# Cyclin-dependent kinases regulatory subunit (CKS1B) in Gallus gallus

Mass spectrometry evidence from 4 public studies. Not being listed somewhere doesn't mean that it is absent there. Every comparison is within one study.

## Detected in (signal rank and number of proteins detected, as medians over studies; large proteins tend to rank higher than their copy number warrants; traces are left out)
- DT40 cells  rank 1900 of 5100 (2 studies, 1200 to 2500)
- midbrain  rank 2000 of 5800 (1 study)
- chondrogenic micromass culture  rank 2600 of 5900 (1 study)

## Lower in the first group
- day 15 vs day 1 of chondrogenic culture [chondrogenic micromass cultures from chicken embryonic limb bud chondroprogenitor cells]: quantified only in Day 1 (n=3)